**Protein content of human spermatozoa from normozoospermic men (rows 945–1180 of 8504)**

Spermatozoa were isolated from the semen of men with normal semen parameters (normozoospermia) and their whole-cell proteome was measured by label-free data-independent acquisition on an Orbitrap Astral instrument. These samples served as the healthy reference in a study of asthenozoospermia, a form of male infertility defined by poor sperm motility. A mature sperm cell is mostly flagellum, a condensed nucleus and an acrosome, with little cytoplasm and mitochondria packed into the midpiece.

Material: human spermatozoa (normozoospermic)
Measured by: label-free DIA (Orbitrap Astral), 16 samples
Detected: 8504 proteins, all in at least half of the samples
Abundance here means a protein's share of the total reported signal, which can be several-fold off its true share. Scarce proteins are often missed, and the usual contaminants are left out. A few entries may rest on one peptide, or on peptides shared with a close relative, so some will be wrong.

| gene name | accession | name | amount (ppm) |
| --- | --- | --- | --- |
| PPM1A | P35813 | Protein phosphatase 1A | 190 |
| NME2 | P22392 | Nucleoside diphosphate kinase B | 190 |
| ITM2B | Q9Y287 | Integral membrane protein 2B | 190 |
| AP1G1 | O43747 | AP-1 complex subunit gamma-1 | 190 |
| SPATA31F3 | A6NFA0 | Protein SPATA31F3 | 190 |
| TRIM69 | Q86WT6 | E3 ubiquitin-protein ligase TRIM69 | 190 |
| COPB2 | P35606 | Coatomer subunit beta' | 190 |
| RAD23B | P54727 | UV excision repair protein RAD23 homolog B | 190 |
| SPATA31D3 | P0C874 | Spermatogenesis-associated protein 31D3 | 190 |
| ALOX15B | O15296 | Polyunsaturated fatty acid lipoxygenase ALOX15B | 190 |
| OTUB1 | Q96FW1 | Ubiquitin thioesterase OTUB1 | 190 |
| RPL27A | P46776 | Large ribosomal subunit protein uL15 | 190 |
| KPNA5 | O15131 | Importin subunit alpha-6 | 190 |
| RANBP1 | P43487 | Ran-specific GTPase-activating protein | 190 |
| HACL1 | Q9UJ83 | 2-hydroxyacyl-CoA lyase 1 | 190 |
| PSCA | O43653 | Prostate stem cell antigen | 190 |
| CA2 | P00918 | Carbonic anhydrase 2 | 190 |
| CFAP58 | Q5T655 | Cilia- and flagella-associated protein 58 | 190 |
| NDUFB1 | O75438 | NADH dehydrogenase [ubiquinone] 1 beta subcomplex subunit 1 | 190 |
| PFKL | P17858 | ATP-dependent 6-phosphofructokinase, liver type | 190 |
| TM9SF4 | Q92544 | Transmembrane 9 superfamily member 4 | 190 |
| CPE | P16870 | Carboxypeptidase E | 190 |
| SLFNL1 | Q499Z3 | Schlafen-like protein 1 | 190 |
| PIGBOS1 | A0A0B4J2F0 | Protein PIGBOS1 | 190 |
| EIF3M | Q7L2H7 | Eukaryotic translation initiation factor 3 subunit M | 190 |
| TMED5 | Q9Y3A6 | Transmembrane emp24 domain-containing protein 5 | 190 |
| RAB18 | Q9NP72 | Ras-related protein Rab-18 | 190 |
| SLC16A1 | P53985 | Monocarboxylate transporter 1 | 190 |
| QRICH2 | Q9H0J4 | Glutamine-rich protein 2 | 190 |
| EIF3A | Q14152 | Eukaryotic translation initiation factor 3 subunit A | 190 |
| FAM170A | A1A519 | Protein FAM170A | 190 |
| FUCA1 | P04066 | Tissue alpha-L-fucosidase | 190 |
| DDX3X | O00571 | ATP-dependent RNA helicase DDX3X | 190 |
| IDH3G | P51553 | Isocitrate dehydrogenase [NAD] subunit gamma, mitochondrial | 190 |
| TXNRD2 | Q9NNW7 | Thioredoxin reductase 2, mitochondrial | 190 |
| HIGD1A | Q9Y241 | HIG1 domain family member 1A, mitochondrial | 190 |
| ABHD14B | Q96IU4 | Putative protein-lysine deacylase ABHD14B | 190 |
| SKP1 | P63208 | S-phase kinase-associated protein 1 | 190 |
| RAP1B | P61224 | Ras-related protein Rap-1b | 190 |
| GLIPR1L2 | Q4G1C9 | GLIPR1-like protein 2 | 190 |
| SARS1 | P49591 | Serine--tRNA ligase, cytoplasmic | 190 |
| RSPH14 | Q9UHP6 | Radial spoke head 14 homolog | 190 |
| GGNBP2 | Q9H3C7 | Gametogenetin-binding protein 2 | 190 |
| ARSA | P15289 | Arylsulfatase A | 190 |
| LETM1 | O95202 | Mitochondrial proton/calcium exchanger protein | 190 |
| COX20 | Q5RI15 | Cytochrome c oxidase assembly protein COX20, mitochondrial | 190 |
| SSR1 | P43307 | Translocon-associated protein subunit alpha | 190 |
| PPP2R1B | P30154 | Serine/threonine-protein phosphatase 2A 65 kDa regulatory subunit A beta isoform | 190 |
| AHSA1 | O95433 | Activator of 90 kDa heat shock protein ATPase homolog 1 | 180 |
| XPO1 | O14980 | Exportin-1 | 180 |
| GSPT1 | P15170 | Eukaryotic peptide chain release factor GTP-binding subunit ERF3A | 180 |
| ATIC | P31939 | Bifunctional purine biosynthesis protein ATIC | 180 |
| GAA | P10253 | Lysosomal alpha-glucosidase | 180 |
| HEXA | P06865 | Beta-hexosaminidase subunit alpha | 180 |
| SURF4 | O15260 | Surfeit locus protein 4 | 180 |
| SLC25A24 | Q6NUK1 | Mitochondrial adenyl nucleotide antiporter SLC25A24 | 180 |
| PABPC1 | P11940 | Polyadenylate-binding protein 1 | 180 |
| SPMIP1 | A0A1B0GUX0 | Protein SPMIP1 | 180 |
| GDI1 | P31150 | Rab GDP dissociation inhibitor alpha | 180 |
| PMM2 | O15305 | Phosphomannomutase 2 | 180 |
| MVD | P53602 | Diphosphomevalonate decarboxylase | 180 |
| CARS1 | P49589 | Cysteine--tRNA ligase, cytoplasmic | 180 |
| ATL3 | Q6DD88 | Atlastin-3 | 180 |
| MUC6 | Q6W4X9 | Mucin-6 | 180 |
| TMEM97 | Q5BJF2 | Sigma intracellular receptor 2 | 180 |
| ATP5MJ | P56378 | ATP synthase F(0) complex subunit j, mitochondrial | 180 |
| CYLC1 | P35663 | Cylicin-1 | 180 |
| EFCAB3 | Q8N7B9 | EF-hand calcium-binding domain-containing protein 3 | 180 |
| AP1B1 | Q10567 | AP-1 complex subunit beta-1 | 180 |
| UBE4A | Q14139 | Ubiquitin conjugation factor E4 A | 180 |
| TMEM258 | P61165 | Dolichyl-diphosphooligosaccharide--protein glycosyltransferase subunit TMEM258 | 180 |
| CEP104 | O60308 | Centrosomal protein of 104 kDa | 180 |
| UBE2N | P61088 | Ubiquitin-conjugating enzyme E2 N | 180 |
| KRT19 | P08727 | Keratin, type I cytoskeletal 19 | 180 |
| LYPLAL1 | Q5VWZ2 | Lysophospholipase-like protein 1 | 180 |
| COPZ1 | P61923 | Coatomer subunit zeta-1 | 180 |
| ATP6V1B2 | P21281 | V-type proton ATPase subunit B, brain isoform | 180 |
| STAT1 | P42224 | Signal transducer and activator of transcription 1-alpha/beta | 180 |
| BZW1 | Q7L1Q6 | eIF5-mimic protein 2 | 180 |
| PELO | Q9BRX2 | Protein pelota homolog | 180 |
| ECH1 | Q13011 | Delta(3,5)-Delta(2,4)-dienoyl-CoA isomerase, mitochondrial | 180 |
| ARRDC5 | A6NEK1 | Arrestin domain-containing protein 5 | 180 |
| CAST | P20810 | Calpastatin | 180 |
| HINT1 | P49773 | Adenosine 5'-monophosphoramidase HINT1 | 180 |
| LTA4H | P09960 | Leukotriene A-4 hydrolase | 180 |
| ARL8A | Q96BM9 | ADP-ribosylation factor-like protein 8A | 180 |
| AQP7 | O14520 | Aquaporin-7 | 180 |
| ALG1 | Q9BT22 | Chitobiosyldiphosphodolichol beta-mannosyltransferase | 180 |
| GSR | P00390 | Glutathione reductase, mitochondrial | 170 |
| DARS2 | Q6PI48 | Aspartate--tRNA ligase, mitochondrial | 170 |
| PRSS50 | Q9UI38 | Probable threonine protease PRSS50 | 170 |
| DNAJA3 | Q96EY1 | DnaJ homolog subfamily A member 3, mitochondrial | 170 |
| EIF2S3 | P41091 | Eukaryotic translation initiation factor 2 subunit 3 | 170 |
| EIF3K | Q9UBQ5 | Eukaryotic translation initiation factor 3 subunit K | 170 |
| FABP5 | Q01469 | Fatty acid-binding protein 5 | 170 |
| EIF3L | Q9Y262 | Eukaryotic translation initiation factor 3 subunit L | 170 |
| ARPC2 | O15144 | Actin-related protein 2/3 complex subunit 2 | 170 |
| PGRMC1 | O00264 | Membrane-associated progesterone receptor component 1 | 170 |
| CCDC188 | H7C350 | Coiled-coil domain-containing protein 188 | 170 |
| SRSF11 | Q05519 | Serine/arginine-rich splicing factor 11 | 170 |
| ERP29 | P30040 | Endoplasmic reticulum resident protein 29 | 170 |
| IZUMO1 | Q8IYV9 | Izumo sperm-egg fusion protein 1 | 170 |
| SLC25A6 | P12236 | ADP/ATP translocase 3 | 170 |
| COL18A1 | P39060 | Collagen alpha-1(XVIII) chain | 170 |
| UGDH | O60701 | UDP-glucose 6-dehydrogenase | 170 |
| VPS13A | Q96RL7 | Intermembrane lipid transfer protein VPS13A | 170 |
| ARSB | P15848 | Arylsulfatase B | 170 |
| ACP1 | P24666 | Low molecular weight phosphotyrosine protein phosphatase | 170 |
| CATIP | Q7Z7H3 | Ciliogenesis-associated TTC17-interacting protein | 170 |
| DNAH3 | Q8TD57 | Dynein axonemal heavy chain 3 | 170 |
| NLRP13 | Q86W25 | NACHT, LRR and PYD domains-containing protein 13 | 170 |
| LYPD4 | Q6UWN0 | Ly6/PLAUR domain-containing protein 4 | 170 |
| CRYL1 | Q9Y2S2 | Lambda-crystallin homolog | 170 |
| NUBP2 | Q9Y5Y2 | Cytosolic Fe-S cluster assembly factor NUBP2 | 170 |
| PDXK | O00764 | Pyridoxal kinase | 170 |
| MT-CO1 | P00395 | Cytochrome c oxidase subunit 1 | 170 |
| STXBP2 | Q15833 | Syntaxin-binding protein 2 | 170 |
| LAMB2 | P55268 | Laminin subunit beta-2 | 170 |
| RPS11 | P62280 | Small ribosomal subunit protein uS17 | 170 |
| CRYM | Q14894 | Ketimine reductase mu-crystallin | 170 |
| SUGT1 | Q9Y2Z0 | Protein SGT1 homolog | 170 |
| UGGT1 | Q9NYU2 | UDP-glucose:glycoprotein glucosyltransferase 1 | 170 |
| ARMC8 | Q8IUR7 | Armadillo repeat-containing protein 8 | 170 |
| GAS8 | O95995 | Dynein regulatory complex subunit 4 | 170 |
| TCTE1 | Q5JU00 | Dynein regulatory complex subunit 5 | 170 |
| C1orf202 | A0A1W2PPE3 | Uncharacterized protein C1orf202 | 170 |
| AHCYL1 | O43865 | S-adenosylhomocysteine hydrolase-like protein 1 | 170 |
| DNM2 | P50570 | Dynamin-2 | 170 |
| GET4 | Q7L5D6 | Golgi to ER traffic protein 4 homolog | 170 |
| HUWE1 | Q7Z6Z7 | E3 ubiquitin-protein ligase HUWE1 | 160 |
| PRSS55 | Q6UWB4 | Serine protease 55 | 160 |
| SPPL2B | Q8TCT7 | Signal peptide peptidase-like 2B | 160 |
| ARMC6 | Q6NXE6 | Armadillo repeat-containing protein 6 | 160 |
| PEBP1 | P30086 | Phosphatidylethanolamine-binding protein 1 | 160 |
| DYDC1 | Q8WWB3 | DPY30 domain-containing protein 1 | 160 |
| NTMT1 | Q9BV86 | N-terminal Xaa-Pro-Lys N-methyltransferase 1 | 160 |
| SDHD | O14521 | Succinate dehydrogenase [ubiquinone] cytochrome b small subunit, mitochondrial | 160 |
| NAT1 | P18440 | Arylamine N-acetyltransferase 1 | 160 |
| PPME1 | Q9Y570 | Protein phosphatase methylesterase 1 | 160 |
| APEH | P13798 | Acylamino-acid-releasing enzyme | 160 |
| C19orf18 | Q8NEA5 | Uncharacterized protein C19orf18 | 160 |
| HDX | Q7Z353 | Highly divergent homeobox | 160 |
| RPL15 | P61313 | Large ribosomal subunit protein eL15 | 160 |
| SUN5 | Q8TC36 | SUN domain-containing protein 5 | 160 |
| AGL | P35573 | Glycogen debranching enzyme | 160 |
| CMPK1 | P30085 | UMP-CMP kinase | 160 |
| NT5C2 | P49902 | Cytosolic purine 5'-nucleotidase | 160 |
| HSP90AA4P | Q58FG1 | Putative heat shock protein HSP 90-alpha A4 | 160 |
| ACTR3 | P61158 | Actin-related protein 3 | 160 |
| RABGGTA | Q92696 | Geranylgeranyl transferase type-2 subunit alpha | 160 |
| BLVRA | P53004 | Biliverdin reductase A | 160 |
| EPHX1 | P07099 | Epoxide hydrolase 1 | 160 |
| RPL11 | P62913 | Large ribosomal subunit protein uL5 | 160 |
| ERO1B | Q86YB8 | ERO1-like protein beta | 160 |
| SEC61A1 | P61619 | Protein transport protein Sec61 subunit alpha isoform 1 | 160 |
| VAMP3 | Q15836 | Vesicle-associated membrane protein 3 | 160 |
| CYB5B | O43169 | Cytochrome b5 type B | 160 |
| COPG1 | Q9Y678 | Coatomer subunit gamma-1 | 160 |
| ADAM29 | Q9UKF5 | Disintegrin and metalloproteinase domain-containing protein 29 | 160 |
| NDUFB5 | O43674 | NADH dehydrogenase [ubiquinone] 1 beta subcomplex subunit 5, mitochondrial | 160 |
| ERGIC2 | Q96RQ1 | Endoplasmic reticulum-Golgi intermediate compartment protein 2 | 160 |
| PFKFB4 | Q16877 | 6-phosphofructo-2-kinase/fructose-2,6-bisphosphatase 4 | 160 |
| PCNT | O95613 | Pericentrin | 160 |
| LRRC23 | Q53EV4 | Leucine-rich repeat-containing protein 23 | 160 |
| SBDS | Q9Y3A5 | Ribosome maturation protein SBDS | 160 |
| DRICH1 | Q6PGQ1 | Aspartate-rich protein 1 | 160 |
| CD9 | P21926 | CD9 antigen | 160 |
| STK26 | Q9P289 | Serine/threonine-protein kinase 26 | 160 |
| PIP4K2C | Q8TBX8 | Phosphatidylinositol 5-phosphate 4-kinase type-2 gamma | 160 |
| EIF3B | P55884 | Eukaryotic translation initiation factor 3 subunit B | 160 |
| WBP2NL | Q6ICG8 | Postacrosomal sheath WW domain-binding protein | 160 |
| THTPA | Q9BU02 | Thiamine-triphosphatase | 160 |
| SHTN1 | A0MZ66 | Shootin-1 | 160 |
| HDAC11 | Q96DB2 | Histone deacetylase 11 | 160 |
| GNAS | Q5JWF2 | Guanine nucleotide-binding protein G(s) subunit alpha isoforms XLas | 160 |
| KPNA4 | O00629 | Importin subunit alpha-3 | 160 |
| USP4 | Q13107 | Ubiquitin carboxyl-terminal hydrolase 4 | 160 |
| RPS6KA3 | P51812 | Ribosomal protein S6 kinase alpha-3 | 160 |
| COASY | Q13057 | Bifunctional coenzyme A synthase | 160 |
| PPP2CB | P62714 | Serine/threonine-protein phosphatase 2A catalytic subunit beta isoform | 160 |
| PPA1 | Q15181 | Inorganic pyrophosphatase | 160 |
| NDUFS3 | O75489 | NADH dehydrogenase [ubiquinone] iron-sulfur protein 3, mitochondrial | 160 |
| TOMM22 | Q9NS69 | Mitochondrial import receptor subunit TOM22 homolog | 160 |
| SPEM1 | Q8N4L4 | Spermatid maturation protein 1 | 160 |
| LONP1 | P36776 | Lon protease homolog, mitochondrial | 160 |
| RPL18A | Q02543 | Large ribosomal subunit protein eL20 | 160 |
| ACAT2 | Q9BWD1 | Acetyl-CoA acetyltransferase, cytosolic | 160 |
| MT-CO3 | P00414 | Cytochrome c oxidase subunit 3 | 160 |
| STAT3 | P40763 | Signal transducer and activator of transcription 3 | 160 |
| ACO1 | P21399 | Cytoplasmic aconitate hydratase | 160 |
| TM9SF1 | O15321 | Transmembrane 9 superfamily member 1 | 160 |
| SPEM3 | A0A1B0GUW6 | Uncharacterized protein SPEM3 | 160 |
| ARCN1 | P48444 | Coatomer subunit delta | 160 |
| ODAD1 | Q96M63 | Outer dynein arm-docking complex subunit 1 | 160 |
| LPCAT3 | Q6P1A2 | Lysophospholipid acyltransferase 5 | 160 |
| PRPS2 | P11908 | Ribose-phosphate pyrophosphokinase 2 | 160 |
| PPP3CC | P48454 | Serine/threonine-protein phosphatase 2B catalytic subunit gamma isoform | 160 |
| ODAD3 | A5D8V7 | Outer dynein arm-docking complex subunit 3 | 160 |
| EIF2B5 | Q13144 | Translation initiation factor eIF2B subunit epsilon | 160 |
| DEFA1 | P59665 | Neutrophil defensin 1 | 160 |
| FTH1 | P02794 | Ferritin heavy chain | 150 |
| ALDOC | P09972 | Fructose-bisphosphate aldolase C | 150 |
| TTC12 | Q9H892 | Tetratricopeptide repeat protein 12 | 150 |
| PFKFB2 | O60825 | 6-phosphofructo-2-kinase/fructose-2,6-bisphosphatase 2 | 150 |
| DNAJC3 | Q13217 | DnaJ homolog subfamily C member 3 | 150 |
| TMEM167A | Q8TBQ9 | Protein kish-A | 150 |
| HKDC1 | Q2TB90 | Hexokinase HKDC1 | 150 |
| MROH7 | Q68CQ1 | Maestro heat-like repeat-containing protein family member 7 | 150 |
| GART | P22102 | Trifunctional purine biosynthetic protein adenosine-3 | 150 |
| RAB27B | O00194 | Ras-related protein Rab-27B | 150 |
| LANCL2 | Q9NS86 | LanC-like protein 2 | 150 |
| TRAPPC3 | O43617 | Trafficking protein particle complex subunit 3 | 150 |
| HTRA1 | Q92743 | Serine protease HTRA1 | 150 |
| LRRIQ4 | A6NIV6 | Leucine-rich repeat and IQ domain-containing protein 4 | 150 |
| GFER | P55789 | FAD-linked sulfhydryl oxidase ALR | 150 |
| PATE2 | Q6UY27 | Prostate and testis expressed protein 2 | 150 |
| HSPH1 | Q92598 | Heat shock protein 105 kDa | 150 |
| RPL35A | P18077 | Large ribosomal subunit protein eL33 | 150 |
| RAB6D | Q53S08 | Ras-related protein Rab-6D | 150 |
| PRKRA | O75569 | Interferon-inducible double-stranded RNA-dependent protein kinase activator A | 150 |
| TMED2 | Q15363 | Transmembrane emp24 domain-containing protein 2 | 150 |
| ADAM30 | Q9UKF2 | Disintegrin and metalloproteinase domain-containing protein 30 | 150 |
| CFAP54 | Q96N23 | Cilia- and flagella-associated protein 54 | 150 |
| LRRC59 | Q96AG4 | Leucine-rich repeat-containing protein 59 | 150 |
| ARMC3 | Q5W041 | Armadillo repeat-containing protein 3 | 150 |
| SMOC1 | Q9H4F8 | SPARC-related modular calcium-binding protein 1 | 150 |
| PRKACG | P22612 | cAMP-dependent protein kinase catalytic subunit gamma | 150 |
| PYCR3 | Q53H96 | Pyrroline-5-carboxylate reductase 3 | 150 |
| TMEM11 | P17152 | Transmembrane protein 11, mitochondrial | 150 |
| TXNDC17 | Q9BRA2 | Thioredoxin domain-containing protein 17 | 150 |
| SLC25A17 | O43808 | Peroxisomal membrane protein PMP34 | 150 |
| NAP1L1 | P55209 | Nucleosome assembly protein 1-like 1 | 150 |
| APH1B | Q8WW43 | Gamma-secretase subunit APH-1B | 150 |
| PAFAH1B1 | P43034 | Platelet-activating factor acetylhydrolase IB subunit beta | 150 |
| CIMAP1B | A8MYP8 | Ciliary microtubule associated protein 1B | 150 |
| RPS7 | P62081 | Small ribosomal subunit protein eS7 | 150 |